== Homo sapiens DNAJC18 (DnaJ homolog subfamily C member 18) ==

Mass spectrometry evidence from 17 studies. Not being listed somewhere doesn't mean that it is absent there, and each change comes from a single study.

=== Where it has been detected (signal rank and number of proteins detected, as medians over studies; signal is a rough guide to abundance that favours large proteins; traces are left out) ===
  chorionic villi; #770 of 1500 (1 study)
  HEK293T cells; #5400 of 8600 (2 studies, 4300 to 6500)

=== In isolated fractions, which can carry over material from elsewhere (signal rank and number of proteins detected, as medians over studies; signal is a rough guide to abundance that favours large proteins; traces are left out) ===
  skin fibroblasts, extracellular vesicles; #130 of 520 (1 study)

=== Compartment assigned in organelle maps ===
  endoplasmic reticulum; iNeurons

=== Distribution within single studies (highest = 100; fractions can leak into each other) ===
  TALL-104 cells 100, A3 cells 60, Jurkat cells 54, KARPAS-45 cells 51, down to COG-LL-394h cells 17
  fractions of HEK293T cells: REEP5-positive ER membrane vesicles 100, microsomes 10, whole 4

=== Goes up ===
  elesclomol with CuCl2 vs vehicle (DMSO), in human HT-1080 fibrosarcoma cells: 1.9-fold (n=3)
  RSL3 vs vehicle (DMSO), in human HT-1080 fibrosarcoma cells: 1.4-fold (n=3)
  8 uM Bortezomib (4 h) vs untreated, proliferative cells, in human IMR90 lung fibroblasts: 1.9-fold (n=4)
  8 uM Bortezomib (4 h) vs untreated, senescent cells, in human IMR90 lung fibroblasts: 2.6-fold (n=4)
  day 2 vs day 0 of neuronal differentiation, in H9 human embryonic stem cells differentiating into induced neurons by NGN2 induction: 1.4-fold (n=2)
  large cell neuroendocrine carcinoma vs adenocarcinoma, in early-stage non-small cell lung cancer tumours: 1.5-fold (n=10)

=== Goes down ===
  embryoid body differentiation vs undifferentiated stem cells, in embryoid bodies differentiated from human H9 embryonic stem cells vs human H9 embryonic stem cells: 1.3-fold (n=3)
  embryoid body differentiation vs undifferentiated stem cells, in embryoid bodies differentiated from human HS980 embryonic stem cells vs human HS980 embryonic stem cells: 1.7-fold (n=3)
  day 10 of neuronal differentiation vs undifferentiated iPSCs, in human KOLF2.1J iPSCs differentiated into neurons in culture: 2.2-fold (n=5)
  differentiation for 10 days vs undifferentiated, wild type, in human SH-SY5Y neuroblastoma cells: 1.6-fold (n=3)

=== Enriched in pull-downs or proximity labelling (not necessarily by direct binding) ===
  TurboID-TMEM120A vs TurboID-NES, in streptavidin pull-downs from ER membrane fractions of human HEK293T cells treated with oleic acid: 5.4-fold (n=3)
  HA-FLAG-CCNF pull-down vs HA-FLAG-TBC1D7 pull-down, in anti-HA pull-downs from human SH-SY5Y cells stably expressing HA-FLAG-tagged proteins: quantified only in CCNF bait (n=3)
  APEX2-ULK1-K46I vs APEX2 alone, both tethered to mitochondria, in APEX2 proximity-labelling streptavidin pull-downs from human U2OS Flp-In T-REx cells expressing mitochondria-anchored FRB-FIS1: 3.3-fold (n=3)